# Fnta (Protein farnesyltransferase/geranylgeranyltransferase type-1 subunit alpha) in Mus musculus

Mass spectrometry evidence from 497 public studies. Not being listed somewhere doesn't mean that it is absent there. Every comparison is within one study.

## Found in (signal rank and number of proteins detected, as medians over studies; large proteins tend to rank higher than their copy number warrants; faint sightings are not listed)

- peripheral nerve [#690 of 2900 (1 study)]
- cortical cultures [#960 of 4200 (1 study)]
- C2C12 myoblasts [#660 of 1700 (1 study)]
- sciatic nerve [#1200 of 5500 (6 studies, 250 to 1800)]
- glomeruli [#1700 of 9700 (1 study)]
- midbrain [#1300 of 5100 (1 study)]
- cortical cultures (Mus musculus with Human alphaherpesvirus 1) [#1200 of 4100 (1 study)]
- lens fiber cells [#930 of 2300 (1 study)]
- NSC-34 cells [#1600 of 6300 (1 study)]
- fetal liver HSPCs [#1200 of 3800 (1 study)]
- cortical astrocytes [#1600 of 6500 (1 study)]
- granulosa cells [#1100 of 3200 (1 study)]
- retinal progenitor cells [#1400 of 4700 (1 study)]
- B16-F10 cells [#1800 of 7400 (1 study)]
- rectus femoris muscle [#1100 of 2700 (1 study)]
- oocytes and preimplantation embryos [#1100 of 2600 (1 study)]
- pancreatic cancer organoids [#1600 of 5100 (1 study)]
- LM3 cells [#1700 of 5800 (1 study)]
- mini-oocytes [#1700 of 6000 (1 study)]
- small cell lung cancer cells [#1700 of 5700 (1 study)]
- nucleus pulposus [#1500 of 4300 (1 study)]
- dorsal root ganglion [#2000 of 7900 (3 studies, 1200 to 2500)]
- CLU177 cells [#1400 of 4100 (1 study)]
- tibialis anterior muscle [#1100 of 2400 (2 studies, 640 to 1600)]
- neuroblastoma tumor [#2100 of 8200 (2 studies, 1700 to 2400)]
- iKras PDAC cells [#1600 of 5100 (1 study)]
- 3T3-L1 adipocytes [#1200 of 3000 (1 study)]
- NCU10K cells [#1400 of 3600 (1 study)]
- quadriceps muscle [#1500 of 4200 (2 studies, 840 to 2200)]
- Hoxb8-derived macrophages [#1700 of 5100 (2 studies, 1500 to 1900)]
- astrocytes [#2000 of 6800 (2 studies, 870 to 3000)]
- gonadal adipose tissue [#1900 of 6400 (1 study)]
- full-grown oocytes [#1500 of 3800 (2 studies, 1000 to 2000)]
- lung tumor [#1700 of 5000 (2 studies, 1300 to 2100)]
- naive CD4+ T cells [#970 of 1600 (1 study)]
- spermatocytes [#2100 of 7000 (1 study)]
- spinal cord macrophages [#2300 of 8400 (1 study)]
- subcutaneous adipose tissue [#2000 of 6200 (2 studies, 1700 to 2300)]
- hematopoietic stem cells [#1800 of 5100 (2 studies, 750 to 2800)]
- lung fibroblasts [#2100 of 7100 (1 study)]
- MutuDC cells [#2000 of 6400 (1 study)]
- pancreatic epithelial cells [#1900 of 5400 (1 study)]
- visceral adipose tissue [#2000 of 6300 (2 studies, 1700 to 2400)]
- podocytes [#1900 of 5500 (2 studies, 1600 to 2200)]
- lens [#1400 of 3100 (2 studies, 1300 to 1500)]
- microglia [#2000 of 6000 (9 studies, middle half 1700 to 2800)]
- reprogrammed hepatocytes [#1600 of 3800 (1 study)]
- calvarial osteoblasts [#1800 of 4800 (1 study)]
- muscle [#1500 of 3500 (2 studies, 1500 to 1600)]
- gastruloids [#1800 of 5000 (1 study)]
- stomach [#2300 of 7700 (3 studies, 2200 to 2800)]
- skin [#1900 of 5500 (2 studies, 1700 to 2200)]
- cochlea [#1000 of 1500 (1 study)]
- C2C12 cells [#2000 of 6100 (2 studies, 2000 to 2100)]
- B16 cells [#2000 of 5600 (1 study)]
- somites [#2300 of 7500 (1 study)]
- gastrocnemius muscle [#1500 of 3400 (5 studies, 580 to 1900)]
- epididymal white adipose tissue [#2000 of 5500 (4 studies, 1300 to 2600)]
- BV-2 cells [#2100 of 6200 (3 studies, 1100 to 2800)]
- kidney glomerulus [#2500 of 8800 (1 study)]
- pancreatic islets [#2300 of 7200 (4 studies, 1600 to 2500)]
- skin fibroblasts [#2000 of 5400 (1 study)]
- anterior presomitic mesoderm [#2300 of 7500 (1 study)]
- cortical thymic epithelial cells [#1500 of 2900 (1 study)]
- oocytes [#1700 of 3900 (2 studies, 1100 to 2300)]
- thymus [#2400 of 7800 (3 studies, 2000 to 2800)]
- peritoneal macrophages [#2200 of 6800 (1 study)]
- large intestine [#2300 of 7300 (1 study)]
- mIMCD3 cells [#2000 of 5400 (1 study)]
- ovary [#2300 of 6900 (2 studies, 2100 to 2500)]
- spleen T cells [#1600 of 3300 (1 study)]
- soleus muscle [#1900 of 4800 (5 studies, 1100 to 2300)]
- Neuro-2a cells [#2400 of 7200 (2 studies, 1400 to 3400)]
- posterior presomitic mesoderm [#2400 of 7400 (1 study)]
- pluripotent stem cells [#2400 of 7000 (1 study)]
- N9 microglia [#2200 of 6300 (1 study)]
- adipose tissue [#2300 of 6500 (1 study)]
- spermatogonia [#2400 of 7300 (1 study)]
- muscle stem cells [#2400 of 6900 (1 study)]
- reticulocytes [#1300 of 2000 (1 study)]
- aorta [#1800 of 4000 (2 studies, 1400 to 2300)]
- activated B cells [#2500 of 7800 (2 studies, 2300 to 2800)]
- diaphragm [#2300 of 6100 (1 study)]
- bEnd.3 cells [#2100 of 5300 (2 studies, 2000 to 2300)]
- embryonic stem cells [#2100 of 5000 (24 studies, middle half 1600 to 2600)]
- T cells [#2300 of 6100 (3 studies)]
- primary myoblasts [#2300 of 6000 (1 study)]
- embryo head [#2500 of 7400 (1 study)]
- cerebellum [#2300 of 6000 (7 studies, 1800 to 3500)]
- head [#2200 of 5800 (1 study)]
- forepaw [#1700 of 3500 (1 study)]
- blood plasma [#1400 of 2400 (1 study)]
- pericytes [#2100 of 5000 (1 study)]
- embryonic fibroblasts [#2400 of 6400 (21 studies, middle half 2000 to 3100)]
- liver endothelial cells [#1900 of 4100 (1 study)]
- spinal cord [#1700 of 3300 (5 studies, 1200 to 2100)]
- activated T cells [#1400 of 2300 (1 study)]
- lung [#2400 of 6300 (14 studies, middle half 1700 to 2500)]
- cultured microglia [#2500 of 7000 (1 study)]
- splenic red pulp macrophages [#2400 of 6400 (1 study)]
- spleen [#2500 of 7000 (10 studies, middle half 2300 to 2900)]
- cortical neurons (Mus musculus with West Nile virus) [#2100 of 4800 (1 study)]
- immortalized macrophages [#2100 of 4900 (1 study)]
- primary neurons [#2900 of 9200 (1 study)]
- NIH-3T3 cells [#2100 of 4900 (5 studies, 1500 to 2800)]
- pre-B cells [#1700 of 3000 (2 studies, 1600 to 1800)]
- cerebrospinal fluid [#1600 of 2800 (1 study)]
- olfactory bulb [#2100 of 4800 (2 studies, 1500 to 2700)]
- heart infarct border zone [#1700 of 2900 (1 study)]
- CD4+ T cells [#2600 of 7100 (7 studies, 1800 to 4000)]
- liver sinusoidal endothelial cells [#2500 of 6500 (1 study)]
- paw skin [#2600 of 6900 (2 studies, 1900 to 3300)]
- preMegE bone marrow progenitors [#2100 of 4200 (1 study)]
- testis [#2600 of 6600 (6 studies, 1400 to 3400)]
- saliva [#1700 of 2700 (1 study)]
- late 2-cell embryo [#2300 of 5200 (2 studies, 1900 to 2800)]
- jejunum [#2400 of 5400 (3 studies, 2200 to 2900)]
- CD8+ T cells [#2700 of 6700 (11 studies, middle half 2400 to 2900)]
- prefrontal cortex [#2500 of 6200 (3 studies, 2000 to 3100)]
- GT1-7 cells [#2000 of 3700 (1 study)]
- brain endothelial cells [#2600 of 6400 (2 studies, 2100 to 3200)]
- preCFU-E bone marrow progenitors [#2200 of 4400 (1 study)]
- MII oocytes [#2400 of 5200 (2 studies, 2100 to 2700)]
- skeletal muscle [#2000 of 3700 (10 studies, middle half 1800 to 2300)]
- circle of Willis [#2100 of 4000 (1 study)]
- γδT17 cells [#2600 of 6100 (1 study)]
- thalamus [#3200 of 8800 (1 study)]
- LLC cells [#2500 of 5500 (1 study)]
- back skin [#2000 of 3600 (1 study)]
- neocortex [#2400 of 5100 (1 study)]
- embryo [#2500 of 5400 (2 studies, 2300 to 2700)]
- late 1-cell embryo [#2500 of 5200 (2 studies, 2000 to 2900)]
- intestine [#3000 of 7600 (3 studies, 1600 to 3100)]
- Th2 cells [#2900 of 7200 (2 studies, 2800 to 3000)]
- Ba/F3 cells [#2300 of 4300 (2 studies, 1800 to 2700)]
- hypothalamus [#2700 of 6300 (5 studies, 1200 to 3100)]
- intestinal crypts [#2200 of 4100 (1 study)]
- mammary tumor cells [#1800 of 2700 (1 study)]
- spinal cord stem cell cultures [#2400 of 4900 (1 study)]
- bone marrow-derived macrophages [#2800 of 6200 (7 studies, 1800 to 3400)]
- small intestine [#2700 of 6000 (2 studies, 2300 to 3100)]
- MIN6 cells [#3200 of 8300 (1 study)]
- cerebral cortex [#2900 of 6600 (9 studies, middle half 2100 to 3700)]
- forebrain [#3100 of 7600 (1 study)]
- brown adipose tissue [#2500 of 5000 (8 studies, middle half 1500 to 2700)]
- cortical GFP-negative cells [#2200 of 3900 (2 studies, 1800 to 2700)]
- tenocytes [#2800 of 6200 (1 study)]
- macrophages [#2600 of 5500 (2 studies, 2300 to 2900)]
- heart [#2500 of 4700 (17 studies, middle half 1700 to 2700)]
- forearm bone [#2900 of 6400 (1 study)]
- nucleus accumbens [#2600 of 5400 (1 study)]
- C2C12 myotubes [#2200 of 3700 (4 studies, 1400 to 3700)]
- brainstem [#2500 of 5000 (2 studies, 2000 to 3100)]
- subcutaneous white adipose tissue [#2800 of 6100 (3 studies, 2000 to 3100)]
- hippocampus [#2700 of 5700 (20 studies, middle half 2300 to 3200)]
- cortex [#2700 of 5400 (2 studies, 2600 to 2700)]
- lung neutrophils [#2300 of 4000 (2 studies, 2100 to 2600)]
- bone marrow pro/pre-B cells [#2400 of 4200 (1 study)]
- retina [#2500 of 4800 (7 studies, 1300 to 3300)]
- cardiomyocytes [#2800 of 5800 (2 studies, 2400 to 3200)]
- kidney [#2800 of 5900 (16 studies, middle half 2400 to 3400)]
- spinal cord neural stem cells [#2700 of 5400 (1 study)]
- cardiac outflow tract [#2900 of 6200 (1 study)]
- brain [#2800 of 5800 (31 studies, middle half 2300 to 3100)]
- colon [#2500 of 4400 (8 studies, middle half 2200 to 2900)]
- neural retina [#2900 of 6200 (2 studies, 2300 to 3600)]
- morula [#2500 of 4300 (2 studies, 2100 to 2800)]
- heart left ventricle [#2700 of 5000 (3 studies, 1100 to 3400)]
- hippocampal neurons [#3200 of 7300 (2 studies, 3000 to 3400)]
- bone marrow inflammatory monocytes [#3100 of 6700 (1 study)]
- corpus callosum [#2700 of 5100 (2 studies, 2500 to 2900)]
- distal colon [#2900 of 6000 (1 study)]
- bone marrow [#3300 of 7600 (2 studies, 2500 to 4100)]
- T-cell blasts [#2500 of 4100 (1 study)]
- Hepa 1-6 cells [#3000 of 6100 (2 studies, 2600 to 3400)]
- sperm [#2600 of 4600 (2 studies, 2500 to 2700)]
- striatum [#2900 of 5700 (5 studies, 1500 to 3400)]
- blastocyst [#2600 of 4400 (3 studies, 1100 to 3500)]
- pelvis [#3000 of 6100 (1 study)]
- cortico-hippocampal neurons [#2400 of 3800 (1 study)]
- blood myeloid cells [#3000 of 6000 (1 study)]
- right atrium [#2900 of 5500 (1 study)]
- AML cells [#3000 of 5600 (1 study)]
- colon epithelial cells [#3100 of 6200 (2 studies, 1500 to 4800)]
- preosteoclasts [#3000 of 5600 (1 study)]
- peritoneal mast cells [#2700 of 4700 (1 study)]
- gonadal white adipocytes [#3500 of 7600 (1 study)]
- colon (Mus musculus with Citrobacter rodentium) [#2800 of 4700 (1 study)]
- round spermatids [#3200 of 6100 (2 studies, 2800 to 3500)]
- embryonic cerebral cortex [#3200 of 6200 (2 studies, 2900 to 3500)]
- RAW264.7 cells [#2900 of 5300 (3 studies, 2900 to 3000)]
- neural stem cells [#2600 of 4000 (3 studies, 1100 to 2700)]
- proximal colon [#3100 of 5900 (1 study)]
- glomerular endothelial cells [#2600 of 4000 (1 study)]
- immortalized bone marrow-derived macrophages [#2900 of 5100 (3 studies, 2600 to 3300)]
- hematopoietic progenitor cells [#3300 of 6600 (1 study)]
- cytotoxic T cells [#3300 of 6600 (5 studies, 2900 to 3700)]
- right ventricle [#2900 of 4900 (3 studies, 2500 to 3300)]
- tendon [#2500 of 3600 (1 study)]
- cortical neurons [#3100 of 5800 (6 studies, 1600 to 5700)]
- induced regulatory T cells [#2600 of 3800 (1 study)]
- submandibular gland [#2600 of 3900 (1 study)]
- ML-1 cells [#3500 of 7000 (1 study)]
- alveolar macrophages [#2600 of 4000 (1 study)]
- pancreas [#3600 of 7400 (2 studies)]
- liver [#3200 of 5700 (45 studies, middle half 2600 to 3500)]
- thoracic aorta [#3700 of 7900 (1 study)]
- left ventricle [#2900 of 4900 (4 studies, 2500 to 3200)]
- left atrium [#3100 of 5500 (1 study)]
- alveolar type 2 cells [#2600 of 3700 (1 study)]
- blood progenitor cells [#3900 of 8300 (1 study)]
- glomerulus [#3100 of 5100 (2 studies, 2900 to 3200)]
- cultured hippocampal neurons [#2900 of 4400 (1 study)]
- Paneth cells [#2900 of 4600 (1 study)]
- sublingual gland [#2700 of 3900 (1 study)]
- ileum [#3400 of 6100 (1 study)]
- kidney tubules [#3600 of 6600 (1 study)]
- spleen B cells [#3400 of 5900 (2 studies, 3100 to 3700)]
- BMA3.1A7 cells [#3300 of 5500 (1 study)]
- femur [#3500 of 6200 (1 study)]
- B cells [#3700 of 6800 (2 studies, 3300 to 4200)]
- fibroblasts [#3600 of 6400 (2 studies, 3200 to 4100)]
- activated CD4+ T cells [#3200 of 4800 (1 study)]
- mast cells [#3700 of 6600 (1 study)]
- Paneth cells (Mus musculus with Salmonella enterica) [#3100 of 4600 (1 study)]
- IMG microglial cells [#4100 of 7700 (2 studies, 3400 to 4800)]
- activated splenocytes [#3300 of 5000 (1 study)]
- intestinal epithelial cells [#4100 of 7300 (1 study)]
- cancer-associated fibroblasts [#3600 of 5500 (1 study)]
- lymph node T cells [#4100 of 7000 (1 study)]
- J774A.1 cells [#3900 of 5900 (1 study)]
- MH22a cells [#4100 of 6300 (1 study)]
- pancreatic cancer cells [#4600 of 7100 (1 study)]
- hepatoma cells [#5400 of 8600 (1 study)]

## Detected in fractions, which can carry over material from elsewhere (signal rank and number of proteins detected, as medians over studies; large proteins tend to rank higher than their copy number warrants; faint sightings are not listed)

- embryonic stem cells, nucleus [#1100 of 4200 (1 study)]
- bone marrow, cytoplasm [#1500 of 7300 (1 study)]
- C2C12 cells, cytoplasm [#1600 of 6900 (1 study)]
- hippocampus, cytosol [#1900 of 7800 (1 study)]
- cerebral cortex, cytosol [#2100 of 8200 (1 study)]

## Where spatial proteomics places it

- cytosol [E14TG2a cells]
- cytoplasm [liver]

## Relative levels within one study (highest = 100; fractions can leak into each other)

- skeletal muscle 100, heart 49, gonadal adipose tissue 43, subcutaneous white adipose tissue 40, down to liver 18
- sciatic nerve 100, dorsal spinal cord 81, dorsal root ganglion 60, paw skin 36
- fractions of neural stem cells: cytosol 100, whole 46, nucleus 8

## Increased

- trametinib plus nintedanib (3 days) vs untreated, in secreted proteins in concentrated culture supernatant of mouse 9091 pancreatic cancer cells: 1.5-fold (n=3)
- LPS + IL-4 stimulation vs naive, in primary B cells from mouse lymph nodes, activated in culture: 2.3-fold (n=3)
- day 3 vs day 0 of reprogramming, CYLD-deficient, in mouse embryonic fibroblasts and early iPSC colonies during reprogramming with Yamanaka factors: 1.5-fold (n=3)
- 120 h vs 0 h, in mouse embryonic stem cell-derived gastruloids: 1.7-fold (n=3)
- HCC recurrence vs no recurrence, in distant normal liver tissue of mice with hepatocellular carcinoma: 2.7-fold (n=7)
- exercise training vs sedentary, in triceps muscle of mice: quantified only in Trained (n=5)

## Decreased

- Lactobacillus reuteri lysate vs untreated, day 8 of differentiation, in 3T3-L1 adipocytes differentiated in culture: 2.6-fold (n=4)
- 3 months vs 1 month old, wild type, in crude synaptic vesicle fraction from brains of mice: 1.6-fold (n=3)
- wild-type C. rodentium-attached cells (6 dpi) vs uninfected, in EpCAM+ colonic epithelial cells sorted from distal colon of C57BL/6 mice: 1.9-fold (n=3)
- CRM12 C. rodentium-attached cells (6 dpi) vs uninfected, in EpCAM+ colonic epithelial cells sorted from distal colon of C57BL/6 mice: 2.1-fold (n=3)
- CYLD-deficient vs wild-type, day 3 of reprogramming, in mouse embryonic fibroblasts and early iPSC colonies during reprogramming with Yamanaka factors: 1.9-fold (n=3)
- CYLD-deficient vs wild-type, day 4 of reprogramming, in mouse embryonic fibroblasts and early iPSC colonies during reprogramming with Yamanaka factors: 1.9-fold (n=3)
- CHIR99021 only (PD0325901 withdrawn) for 3 days vs 2iL, in mouse E14Tg2a embryonic stem cells: 1.6-fold (n=3)
- 8 weeks high-fat diet vs 8 weeks regular chow, in epididymal visceral white adipose tissue of mice: 3.1-fold (n=5)
- 4 weeks high-fat diet then 4 weeks chow vs 8 weeks regular chow, in epididymal visceral white adipose tissue of mice: 8-fold (n=5)
- wild-type Citrobacter rodentium infection vs uninfected, in intestinal epithelial cells isolated from the colon of mice: 1.6-fold (n=2)
- IgE and IL-4 vs untreated, in cultured primary mouse mast cells: 1.6-fold (n=4)
- 4F mini-oocytes (day 21) vs in vivo fully grown oocytes, in oocyte-like cells (mini-oocytes) induced in culture from mouse embryonic stem cells vs fully grown oocytes collected from ovaries of mice: 1.9-fold (n=3)
- postnatal day 5 vs day 2, in oocytes isolated from mouse ovaries: 1.6-fold (n=6)

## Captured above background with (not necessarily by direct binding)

- ATG7(2) pull-down vs empty vector pull-down, in anti-FLAG pull-downs from Atg7 knockout mouse embryonic fibroblasts: quantified only in ATG7(2) bait (n=3)

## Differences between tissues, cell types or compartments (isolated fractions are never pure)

- kidney vs liver, ZT4, in Mus musculus nuclear extract: 2.2-fold higher (n=3)
- lung vs liver, ZT7, in Mus musculus nuclear extract: 3.2-fold higher (n=3)
- nucleus vs whole cell input, in mouse neural stem cells: 6-fold lower (n=4)
- nucleus vs cytosol, in mouse neural stem cells: 13-fold lower (n=4)